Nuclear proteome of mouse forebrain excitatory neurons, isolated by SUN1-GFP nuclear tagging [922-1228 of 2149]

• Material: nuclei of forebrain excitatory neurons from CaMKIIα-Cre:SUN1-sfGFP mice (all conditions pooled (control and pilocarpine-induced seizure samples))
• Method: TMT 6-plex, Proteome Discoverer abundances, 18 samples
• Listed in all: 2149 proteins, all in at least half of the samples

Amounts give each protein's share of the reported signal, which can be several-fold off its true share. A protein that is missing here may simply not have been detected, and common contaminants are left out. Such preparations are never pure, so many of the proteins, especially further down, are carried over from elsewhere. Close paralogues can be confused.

| gene | accession | protein name | amount (%) |
| --- | --- | --- | --- |
| Ciz1 | Q8VEH2 | CDKN1A interacting zinc finger protein 1 | 0.017 |
| Rpl36a | P83882 | Large ribosomal subunit protein eL42 | 0.017 |
| Cux2 | P70298 | Homeobox protein cut-like 2 | 0.017 |
| Ddx52 | Q8K301 | Probable ATP-dependent RNA helicase DDX52 | 0.017 |
| Taf5 | F8VPY2 | Transcription initiation factor TFIID subunit 5 | 0.017 |
| Ing4 | Q8C0D7 | Inhibitor of growth protein 4 | 0.017 |
| Decr1 | Q9CQ62 | 2,4-dienoyl-CoA reductase [(3E)-enoyl-CoA-producing], mitochondrial | 0.017 |
| Pwwp2a | Q69Z61 | PWWP domain-containing protein 2A | 0.017 |
| Cfap20 | Q8BTU1 | Cilia- and flagella-associated protein 20 | 0.017 |
| Spout1 | Q3UHX9 | 28S rRNA (uridine-N(3))-methyltransferase | 0.017 |
| Chd7 | A2AJK6 | Chromodomain-helicase-DNA-binding protein 7 | 0.017 |
| Txnl4a | P83877 | Thioredoxin-like protein 4A | 0.017 |
| Numbl | O08919 | Numb-like protein | 0.016 |
| Xpo1 | Q6P5F9 | Exportin-1 | 0.016 |
| Lsm3 | P62311 | U6 snRNA-associated Sm-like protein LSm3 | 0.016 |
| Upf1 | Q9EPU0 | Regulator of nonsense transcripts 1 | 0.016 |
| Cbll1 | Q9JIY2 | E3 ubiquitin-protein ligase Hakai | 0.016 |
| Mark2 | Q571J8 | Non-specific serine/threonine protein kinase | 0.016 |
| Bicral | Q8CHH5 | BRD4-interacting chromatin-remodeling complex-associated protein-like | 0.016 |
| Zhx3 | Q8C0Q2 | Zinc fingers and homeoboxes protein 3 | 0.016 |
| Slc25a11 | Q9CR62 | Mitochondrial 2-oxoglutarate/malate carrier protein | 0.016 |
| Meaf6 | Q2VPQ9 | Chromatin modification-related protein MEAF6 | 0.016 |
| Mak16 | Q8BGS0 | Protein MAK16 homolog | 0.016 |
| Skic8 | Q9ERF3 | Superkiller complex protein 8 | 0.016 |
| Cdyl2 | Q3UQV4 | Putative uncharacterized protein | 0.016 |
| Ing5 | Q9D8Y8 | Inhibitor of growth protein 5 | 0.016 |
| Rrp15 | Q9CYX7 | RRP15-like protein | 0.016 |
| Mypop | Q8R4U1 | Myb-related transcription factor, partner of profilin | 0.016 |
| Eif3a | P23116 | Eukaryotic translation initiation factor 3 subunit A | 0.016 |
| Yars | A2A7S7 | Tyrosine--tRNA ligase | 0.016 |
| Bop1 | P97452 | Ribosome biogenesis protein BOP1 | 0.016 |
| Snrnp27 | Q8K194 | U4/U6.U5 small nuclear ribonucleoprotein 27 kDa protein | 0.016 |
| Rsrc1 | Q80XR9 | Rsrc1 protein | 0.016 |
| Hacd3 | Q8K2C9 | Very-long-chain (3R)-3-hydroxyacyl-CoA dehydratase 3 | 0.016 |
| Nol7 | Q9D7Z3 | U3 small nucleolar RNA-associated protein NOL7 | 0.016 |
| Ddx56 | Q9D0R4 | Probable ATP-dependent RNA helicase DDX56 | 0.016 |
| Tecr | Q9CY27 | Very-long-chain enoyl-CoA reductase | 0.016 |
| Pip4k2b | Q80XI4 | Phosphatidylinositol 5-phosphate 4-kinase type-2 beta | 0.016 |
| Ring1 | A0A068BFS4 | Ring finger protein 1 | 0.015 |
| Cntn1 | P12960 | Contactin-1 | 0.015 |
| Mnat1 | P51949 | CDK-activating kinase assembly factor MAT1 | 0.015 |
| Actr8 | Q8R2S9 | Actin-related protein 8 | 0.015 |
| Clasrp | Q8CFC7 | CLK4-associating serine/arginine rich protein | 0.015 |
| Taf5l | Q91WQ5 | TAF5-like RNA polymerase II p300/CBP-associated factor-associated factor 65 kDa subunit 5L | 0.015 |
| Sptbn4 | E9PX29 | Spectrin beta chain | 0.015 |
| Uhrf2 | Q7TMI3 | E3 ubiquitin-protein ligase UHRF2 | 0.015 |
| Mdc1 | E9QK89 | Mediator of DNA damage checkpoint protein 1 | 0.015 |
| Emg1 | O35130 | Ribosomal RNA small subunit methyltransferase NEP1 | 0.015 |
| Rprd1a | Q8VDS4 | Regulation of nuclear pre-mRNA domain-containing protein 1A | 0.015 |
| Lsm8 | Q6ZWM4 | U6 snRNA-associated Sm-like protein LSm8 | 0.015 |
| Zfp334 | A2A4U6 | Zinc finger protein 334 | 0.015 |
| Zfp384 | Q6P3F1 | Zfp384 protein | 0.015 |
| Xpc | P51612 | DNA repair protein complementing XP-C cells homolog | 0.015 |
| Calm1 | Q3UKW2 | Calmodulin | 0.015 |
| Med6 | Q921D4 | Mediator of RNA polymerase II transcription subunit 6 | 0.015 |
| Rbl2 | Q64700 | Retinoblastoma-like protein 2 | 0.015 |
| Atad2b | E9Q166 | ATPase family, AAA domain-containing 2B | 0.015 |
| Ing2 | Q9ESK4 | Inhibitor of growth protein 2 | 0.015 |
| Nrm | Q8VC65 | Nurim | 0.015 |
| Clock | Q6ZQD6 | MKIAA0334 protein | 0.015 |
| Gnao1 | P18872 | Guanine nucleotide-binding protein G(o) subunit alpha | 0.015 |
| Phb1 | P67778 | Prohibitin 1 | 0.015 |
| Zc3h6 | A2AP88 | Zinc finger CCCH domain-containing protein 6 | 0.015 |
| Nop16 | Q9CPT5 | Nucleolar protein 16 | 0.015 |
| Dpy30 | Q99LT0 | Protein dpy-30 homolog | 0.015 |
| Ercc4 | Q9QZD4 | DNA repair endonuclease XPF | 0.015 |
| Cir1 | Q9DA19 | Corepressor interacting with RBPJ 1 | 0.015 |
| Serbp1 | Q3UMP4 | Plasminogen activator inhibitor 1 RNA-binding protein | 0.015 |
| Nxt1 | Q9QZV9 | NTF2-related export protein 1 | 0.015 |
| Phf12 | Q5SPL2 | PHD finger protein 12 | 0.015 |
| Steep1 | Q8VDP2 | STING ER exit protein | 0.015 |
| Caprin1 | Q60865 | Caprin-1 | 0.015 |
| Zeb2 | A0A0M3HEP2 | Zinc finger E-box-binding homeobox 2 | 0.015 |
| Zfp362 | B1ASA5 | Zinc finger protein 362 | 0.015 |
| Ncbp2 | Q9CQ49 | Nuclear cap-binding protein subunit 2 | 0.015 |
| Kat6a | G3X940 | Histone acetyltransferase | 0.015 |
| Phf10 | K4DI61 | PHD finger protein 10 | 0.015 |
| Slx4 | Q6P1D7 | Structure-specific endonuclease subunit SLX4 | 0.015 |
| Eif6 | O55135 | Eukaryotic translation initiation factor 6 | 0.015 |
| Nup43 | P59235 | Nucleoporin Nup43 | 0.015 |
| Tnrc18 | Q80WC3 | Trinucleotide repeat-containing gene 18 protein | 0.015 |
| Parn | A0A0R4J0P6 | Poly(A)-specific ribonuclease PARN | 0.015 |
| Nol11 | Q8BJW5 | Nucleolar protein 11 | 0.015 |
| Cd2bp2 | Q69ZP6 | MKIAA1178 protein | 0.014 |
| Tasp1 | Q8R1G1 | Threonine aspartase 1 | 0.014 |
| Atp1b1 | P14094 | Sodium/potassium-transporting ATPase subunit beta-1 | 0.014 |
| Dnajb6 | O54946 | DnaJ homolog subfamily B member 6 | 0.014 |
| Rpl13a | P19253 | Large ribosomal subunit protein uL13 | 0.014 |
| Ccdc9 | D3YW42 | Coiled-coil domain-containing protein 9 | 0.014 |
| Mau2 | Q9D2X5 | MAU2 chromatid cohesion factor homolog | 0.014 |
| Nr2f1 | Q60632 | COUP transcription factor 1 | 0.014 |
| AI987944 | Q7TPX5 | Expressed sequence AI987944 | 0.014 |
| Kmt2b | F8WJ40 | Histone-lysine N-methyltransferase | 0.014 |
| Cstf3 | Q99LI7 | Cleavage stimulation factor subunit 3 | 0.014 |
| Fbxo28 | Q8BIG4 | F-box only protein 28 | 0.014 |
| Vdac2 | Q60930 | Non-selective voltage-gated ion channel VDAC2 | 0.014 |
| Prrc2c | Q3TLH4 | Protein PRRC2C | 0.014 |
| Q80X32 | Q80X32 | UPF0461 protein C5orf24 homolog | 0.014 |
| Anapc1 | B7ZNX2 | Anaphase promoting complex subunit 1 | 0.014 |
| Rpl27a | P14115 | Large ribosomal subunit protein uL15 | 0.014 |
| Hspa9 | P38647 | Stress-70 protein, mitochondrial | 0.014 |
| Npas2 | G3X9B7 | Neuronal PAS domain protein 2 | 0.014 |
| Nol4 | E9Q947 | Nucleolar protein 4 | 0.014 |
| Rcc2 | Q8BK67 | Protein RCC2 | 0.014 |
| Bcorl1 | A2AQH4 | BCL-6 corepressor-like protein 1 | 0.014 |
| Taf1 | D3YZK4 | Transcription initiation factor TFIID subunit | 0.014 |
| Rpl9 | P51410 | Large ribosomal subunit protein uL6 | 0.014 |
| Utp25 | Q8BTT6 | U3 small nucleolar RNA-associated protein 25 homolog | 0.014 |
| Samd1 | D3YXK1 | Sterile alpha motif domain-containing protein 1 | 0.014 |
| Rbm34 | Q8C5L7 | RNA-binding protein 34 | 0.014 |
| Pwwp3a | Q6DID5 | PWWP domain-containing DNA repair factor 3A | 0.014 |
| Kat5 | Q8CHK4 | Histone acetyltransferase KAT5 | 0.014 |
| Plp1 | P60202 | Myelin proteolipid protein | 0.014 |
| Kif2a | E0CZ72 | Kinesin-like protein | 0.014 |
| Pnma8a | Q80VM8 | Paraneoplastic antigen-like protein 8A | 0.014 |
| Znf346 | Q9R0B7 | Zinc finger protein 346 | 0.014 |
| Rcor3 | A0A0A6YXM5 | REST corepressor 3 | 0.014 |
| Creb1 | Q01147 | Cyclic AMP-responsive element-binding protein 1 | 0.014 |
| Myt1 | B0R0C1 | Myelin transcription factor 1 | 0.014 |
| Ints9 | A0A0R4J0J5 | Integrator complex subunit 9 | 0.013 |
| Bsn | O88737 | Protein bassoon | 0.013 |
| Snd1 | Q3TW51 | Putative uncharacterized protein | 0.013 |
| Wdr12 | Q9JJA4 | Ribosome biogenesis protein WDR12 | 0.013 |
| Rbm19 | Q8R3C6 | Probable RNA-binding protein 19 | 0.013 |
| Csnk1a1 | E9PWB2 | Casein kinase I isoform alpha | 0.013 |
| Mafg | O54790 | Transcription factor MafG | 0.013 |
| Rps21 | Q9CQR2 | Small ribosomal subunit protein eS21 | 0.013 |
| Cdk19 | Q8BWD8 | Cyclin-dependent kinase 19 | 0.013 |
| Cstf2 | B3V097 | BetaCstF-64 variant 3 | 0.013 |
| Zmat4 | Q8BZ94 | Zinc finger matrin-type protein 4 | 0.013 |
| Zzz3 | Q6KAQ7 | ZZ-type zinc finger-containing protein 3 | 0.013 |
| Stau2 | Q8CJ67 | Double-stranded RNA-binding protein Staufen homolog 2 | 0.013 |
| Ppp2r1a | Q76MZ3 | Serine/threonine-protein phosphatase 2A 65 kDa regulatory subunit A alpha isoform | 0.013 |
| Polr2d | Q9D7M8 | DNA-directed RNA polymerase II subunit RPB4 | 0.013 |
| Ccnt1 | Q9QWV9 | Cyclin-T1 | 0.013 |
| Rpl37a | P61514 | Large ribosomal subunit protein eL43 | 0.013 |
| Med27 | Q9DB40 | Mediator of RNA polymerase II transcription subunit 27 | 0.013 |
| Nup155 | Q80X48 | Nucleoporin 155 | 0.013 |
| Celf6 | D3YU11 | CUGBP Elav-like family member 6 | 0.013 |
| Dctn1 | O08788 | Dynactin subunit 1 | 0.013 |
| Polr2h | Q923G2 | DNA-directed RNA polymerases I, II, and III subunit RPABC3 | 0.013 |
| Ubp1 | Q811S7 | Upstream-binding protein 1 | 0.013 |
| Clasp2 | B9EJA4 | Clasp2 protein | 0.013 |
| Map1b | P14873 | Microtubule-associated protein 1B | 0.013 |
| Sub1 | P11031 | Activated RNA polymerase II transcriptional coactivator p15 | 0.013 |
| Exosc6 | Q8BTW3 | Exosome complex component MTR3 | 0.013 |
| Sumo3 | Q9Z172 | Small ubiquitin-related modifier 3 | 0.013 |
| Pnma3 | Q8JZW8 | Paraneoplastic antigen Ma3 homolog | 0.013 |
| Mbd1 | Q9Z2E2 | Methyl-CpG-binding domain protein 1 | 0.013 |
| Taf3 | Q5HZG4 | Transcription initiation factor TFIID subunit 3 | 0.013 |
| Gtf3c4 | Q3UAY3 | Putative uncharacterized protein | 0.013 |
| Polr2j | O08740 | DNA-directed RNA polymerase II subunit RPB11 | 0.013 |
| Znf865 | Q3U3I9 | Zinc finger protein 865 | 0.013 |
| Rpl7l1 | Q9D8M4 | Large ribosomal subunit protein uL30-like 1 | 0.013 |
| G3bp2 | Q3U6B1 | Putative uncharacterized protein | 0.013 |
| Zhx1 | Q5DTL2 | MKIAA4149 protein | 0.013 |
| Nxt2 | Q3UNA4 | NTF2-related export protein 2 | 0.013 |
| Jmjd1c | G3UZM1 | Probable JmjC domain-containing histone demethylation protein 2C | 0.013 |
| Zscan25 | B2RX31 | Zinc finger and SCAN domain containing 25 | 0.013 |
| Nop53 | Q8BK35 | Ribosome biogenesis protein NOP53 | 0.013 |
| Med20 | Q9R0X0 | Mediator of RNA polymerase II transcription subunit 20 | 0.012 |
| Ccdc12 | Q8R344 | Coiled-coil domain-containing protein 12 | 0.012 |
| Ckap4 | Q8BMK4 | Cytoskeleton-associated protein 4 | 0.012 |
| Bclaf3 | A2AG58 | BCLAF1 and THRAP3 family member 3 | 0.012 |
| Trim24 | Q64127 | Transcription intermediary factor 1-alpha | 0.012 |
| Nupl2 | E9QL43 | Nucleoporin-like protein 2 | 0.012 |
| U2af1l4 | Q8BGJ9 | Splicing factor U2AF 26 kDa subunit | 0.012 |
| Med15 | Q924H2 | Mediator of RNA polymerase II transcription subunit 15 | 0.012 |
| Phb2 | O35129 | Prohibitin-2 | 0.012 |
| Cdk8 | Q8R3L8 | Cyclin-dependent kinase 8 | 0.012 |
| Thyn1 | Q91YJ3 | Thymocyte nuclear protein 1 | 0.012 |
| Enox1 | Q8BHR2 | Ecto-NOX disulfide-thiol exchanger 1 | 0.012 |
| Ckap5 | K3W4R5 | Cytoskeleton-associated protein 5 | 0.012 |
| Max | P28574 | Protein max | 0.012 |
| Hnrnph3 | D3Z3N4 | Heterogeneous nuclear ribonucleoprotein H3 | 0.012 |
| Nip7 | Q9CXK8 | 60S ribosome subunit biogenesis protein NIP7 homolog | 0.012 |
| Ints2 | Q148R8 | Integrator complex subunit 2 | 0.012 |
| Jund | P15066 | Transcription factor JunD | 0.012 |
| Mllt3 | A2AM29 | Protein AF-9 | 0.012 |
| Gemin5 | E9PUU4 | Gem-associated protein 5 | 0.012 |
| Rps23 | Q9CZI5 | Putative uncharacterized protein | 0.012 |
| Cpsf4 | E0CXT7 | Cleavage and polyadenylation-specificity factor subunit 4 | 0.012 |
| Ywhag | P61982 | 14-3-3 protein gamma | 0.012 |
| Ccdc86 | Q9JJ89 | Coiled-coil domain-containing protein 86 | 0.012 |
| Taf6l | H3BK01 | TAF6-like RNA polymerase II p300/CBP-associated factor-associated factor 65 kDa subunit 6L | 0.012 |
| Fsaf1 | Q8CIL4 | 40S small subunit processome assembly factor 1 | 0.012 |
| Ywhaz | P63101 | 14-3-3 protein zeta/delta | 0.012 |
| Ing1 | Q9QXV3 | Inhibitor of growth protein 1 | 0.012 |
| Kdm1b | Q8CIG3 | Lysine-specific histone demethylase 1B | 0.012 |
| Pcgf2 | P23798 | Polycomb group RING finger protein 2 | 0.012 |
| Rpl22 | P67984 | Large ribosomal subunit protein eL22 | 0.012 |
| Emd | O08579 | Emerin | 0.012 |
| Supt3 | Q8BU36 | Transcription initiation protein SPT3 homolog | 0.012 |
| Pcid2 | A0JLQ7 | Pcid2 protein | 0.012 |
| Agap2 | Q3UHD9 | Arf-GAP with GTPase, ANK repeat and PH domain-containing protein 2 | 0.012 |
| Gtf2h1 | E9QKD9 | General transcription factor IIH subunit 1 | 0.012 |
| Dhx36 | Q8VHK9 | ATP-dependent DNA/RNA helicase DHX36 | 0.012 |
| Fbxw11 | Q5SRY7 | F-box/WD repeat-containing protein 11 | 0.012 |
| Pwp1 | Q99LL5 | Periodic tryptophan protein 1 homolog | 0.011 |
| Rbm27 | Q5SFM8 | RNA-binding protein 27 | 0.011 |
| Ppp1r8 | Q8R3G1 | Nuclear inhibitor of protein phosphatase 1 | 0.011 |
| Bap1 | Q99PU7 | Ubiquitin carboxyl-terminal hydrolase BAP1 | 0.011 |
| Pdcd7 | Q3U2X6 | Programmed cell death protein 7 | 0.011 |
| Ddx31 | Q6NZQ2 | ATP-dependent DNA helicase DDX31 | 0.011 |
| Slc25a1 | Q8JZU2 | Tricarboxylate transport protein, mitochondrial | 0.011 |
| Fbxo11 | Q7TPD1 | F-box only protein 11 | 0.011 |
| Rrp1b | Q91YK2 | Ribosomal RNA processing protein 1 homolog B | 0.011 |
| Psd | Q5DTT2 | PH and SEC7 domain-containing protein 1 | 0.011 |
| Zfc3h1 | B2RT41 | Zinc finger, C3H1-type containing | 0.011 |
| Kat14 | Q8CID0 | Cysteine-rich protein 2-binding protein | 0.011 |
| Ints15 | Q8BGA7 | Integrator complex subunit 15 | 0.011 |
| Krt19 | P19001 | Keratin, type I cytoskeletal 19 | 0.011 |
| Smc5 | Q8CG46 | Structural maintenance of chromosomes protein 5 | 0.011 |
| Fam133b | Q9CVI2 | Protein FAM133B | 0.011 |
| Cdyl | Q9WTK2 | Chromodomain Y-like protein | 0.011 |
| Kalrn | A2CG49 | Kalirin | 0.011 |
| Imp3 | Q921Y2 | U3 small nucleolar ribonucleoprotein protein IMP3 | 0.011 |
| Zhx2 | Q8C0C0 | Zinc fingers and homeoboxes protein 2 | 0.011 |
| Eif3c | Q8R1B4 | Eukaryotic translation initiation factor 3 subunit C | 0.011 |
| Ankrd12 | G5E893 | Ankyrin repeat domain 12 | 0.011 |
| Zfp148 | Q3UJ69 | Zinc finger protein 148 | 0.011 |
| Rnf6 | Q9DBU5 | E3 ubiquitin-protein ligase RNF6 | 0.011 |
| Ccdc9b | A3KGF9 | Coiled-coil domain-containing protein 9B | 0.011 |
| Phc2 | B2KFW6 | Polyhomeotic-like 2 (Drosophila) | 0.011 |
| Auh | A0A0R4J023 | Methylglutaconyl-CoA hydratase, mitochondrial | 0.011 |
| Nacc1 | Q7TSZ8 | Nucleus accumbens-associated protein 1 | 0.011 |
| Dhx38 | Q80X98 | DEAH (Asp-Glu-Ala-His) box polypeptide 38 | 0.011 |
| Nelfb | Q8C4Y3 | Negative elongation factor B | 0.011 |
| Jade2 | Q6ZQF7 | E3 ubiquitin-protein ligase Jade-2 | 0.011 |
| Thy1 | P01831 | Thy-1 membrane glycoprotein | 0.011 |
| Rnpc3 | Q3UZ01 | RNA-binding region-containing protein 3 | 0.011 |
| Bmi1 | P25916 | Polycomb complex protein BMI-1 | 0.011 |
| Dctn2 | Q99KJ8 | Dynactin subunit 2 | 0.011 |
| Rpl36-ps3 | A0A140T8K6 | 60S ribosomal protein L36 | 0.011 |
| Zfp93 | Q3TMY4 | Zinc finger protein 235 | 0.011 |
| Zfp346 | E9Q7N8 | Zinc finger protein 346 | 0.011 |
| Bcor | Q8CGN4 | BCL-6 corepressor | 0.011 |
| Tatdn2 | Q571H2 | MKIAA0218 protein | 0.011 |
| mKIAA0531 | Q8CHF1 | Kinesin-like protein | 0.011 |
| Med13l | A0A0J9YUA8 | Mediator of RNA polymerase II transcription subunit 13-like | 0.011 |
| Actr5 | A0A0A0MQ89 | Actin-related protein 5 | 0.011 |
| Pip4k2a | O70172 | Phosphatidylinositol 5-phosphate 4-kinase type-2 alpha | 0.011 |
| Dnmt1 | P13864 | DNA (cytosine-5)-methyltransferase 1 | 0.011 |
| Znf48 | Q3US17 | Zinc finger protein 48 | 0.011 |
| Knop1 | H7BX94 | Lysine-rich nucleolar protein 1 | 0.011 |
| Rpl38 | Q9JJI8 | Large ribosomal subunit protein eL38 | 0.011 |
| Nup62 | Q3TFE2 | Putative uncharacterized protein | 0.011 |
| Rbm12b1 | Q80YR9 | RNA-binding protein 12B-A | 0.011 |
| Cyfip2 | Q5SQX6 | Cytoplasmic FMR1-interacting protein 2 | 0.011 |
| Supt7l | Q3UMC6 | Putative uncharacterized protein | 0.011 |
| Msl3 | Q9WVG9 | MSL complex subunit 3 | 0.011 |
| Cdk9 | Q99J95 | Cyclin-dependent kinase 9 | 0.01 |
| Tmem214 | Q8BM55 | Transmembrane protein 214 | 0.01 |
| Vdac1 | Q60932 | Non-selective voltage-gated ion channel VDAC1 | 0.01 |
| Spin1 | Q61142 | Spindlin-1 | 0.01 |
| Tada2b | D3Z4Z0 | Transcriptional adapter | 0.01 |
| Nsmce3 | Q6KAQ0 | MFLJ00211 protein | 0.01 |
| Srfbp1 | Q9CZ91 | Serum response factor-binding protein 1 | 0.01 |
| Neurod6 | Q3UN97 | Neurogenic differentiation factor | 0.01 |
| Cbln1 | Q9R171 | Cerebellin-1 | 0.01 |
| Zfp445 | Q499F8 | Zinc finger protein 445 | 0.01 |
| Kctd1 | E9Q6T9 | BTB/POZ domain-containing protein KCTD1 | 0.01 |
| Kpna4 | A0A0B4J1E7 | Importin subunit alpha-3 | 0.01 |
| Xrcc1 | Q3TN28 | Putative uncharacterized protein | 0.01 |
| Supt4h1a | P63271 | Transcription elongation factor SPT4-A | 0.01 |
| Gtf3c2 | D3Z7I0 | General transcription factor 3C polypeptide 2 | 0.01 |
| Tcf12 | Q61286 | Transcription factor 12 | 0.01 |
| Frg1 | P97376 | Protein FRG1 | 0.01 |
| Cyfip1 | Q7TMB8 | Cytoplasmic FMR1-interacting protein 1 | 0.01 |
| Ywhaq | F6VW30 | 14-3-3 protein theta | 0.01 |
| Sart3 | Q9JLI8 | Spliceosome associated factor 3, U4/U6 recycling protein | 0.01 |
| Farp1 | F8VPU2 | FERM, ARHGEF and pleckstrin domain-containing protein 1 | 0.01 |
| Msl2 | Q69ZF8 | E3 ubiquitin-protein ligase MSL2 | 0.01 |
| Ewsr1 | Q5SUS9 | RNA-binding protein EWS | 0.01 |
| Ywhah | P68510 | 14-3-3 protein eta | 0.01 |
| Mepce | Q8K3A9 | 7SK snRNA methylphosphate capping enzyme | 0.01 |
| Vrk3 | Q8K3G5 | Serine/threonine-protein kinase VRK3 | 0.01 |
| Cstf1 | Q99LC2 | Cleavage stimulation factor subunit 1 | 0.01 |
| Arl6ip6 | B2RXU3 | ADP-ribosylation factor-like 6 interacting protein 6 | 0.01 |
| Mcrs1 | Q99L90 | Microspherule protein 1 | 0.01 |
| Znf263 | Q8CF60 | Zinc finger protein 263 | 0.01 |
| Bri3bp | Q8BXV2 | BRI3-binding protein | 0.0099 |
| Med18 | Q9CZ82 | Mediator of RNA polymerase II transcription subunit 18 | 0.0099 |
| Suz12 | Q80U70 | Polycomb protein Suz12 | 0.0099 |
| Phf20 | Q6PAR7 | Phf20 protein | 0.0099 |
| Rbm33 | Q9CXK9 | RNA-binding protein 33 | 0.0099 |
| Add1 | Q8K232 | Adducin 1 (Alpha) | 0.0098 |
| Atf2 | P16951 | Cyclic AMP-dependent transcription factor ATF-2 | 0.0098 |
| Adnp2 | Q8CHC8 | Activity-dependent neuroprotector homeobox protein 2 | 0.0098 |
| Slc1a3 | P56564 | Excitatory amino acid transporter 1 | 0.0098 |
| Pgap1 | Q3UUQ7 | GPI inositol-deacylase | 0.0097 |
| Crem | P27699 | cAMP-responsive element modulator | 0.0097 |
| Stxbp1 | O08599 | Syntaxin-binding protein 1 | 0.0097 |
| Chchd3 | Q9CRB9 | MICOS complex subunit Mic19 | 0.0097 |
| Actn2 | Q8K3Q4 | Actinin alpha 2 | 0.0096 |
| Pgam5 | A1A4A7 | Pgam5 protein | 0.0096 |
| Suds3 | A0A0R4J243 | Sin3 histone deacetylase corepressor complex component SDS3 | 0.0096 |
| Gm21992 | F7BGR7 | RNA-binding protein 14 | 0.0096 |
| Nexmif | Q5DTT1 | Neurite extension and migration factor | 0.0096 |
| Hcfc2 | Q9D968 | Host cell factor 2 | 0.0096 |
| Cdc16 | Q8R349 | Cell division cycle protein 16 homolog | 0.0096 |
| Hdac11 | Q91WA3 | Histone deacetylase 11 | 0.0095 |
| Ezh1 | A0A0R4J1C0 | Histone-lysine N-methyltransferase EZH1 | 0.0095 |
| Med28 | Q920D3 | Mediator of RNA polymerase II transcription subunit 28 | 0.0095 |
| Lrrc59 | Q922Q8 | Leucine-rich repeat-containing protein 59 | 0.0094 |
| Cbfa2t2 | O70374 | Protein CBFA2T2 | 0.0094 |
| Tada3 | Q8R0L9 | Transcriptional adapter 3 | 0.0094 |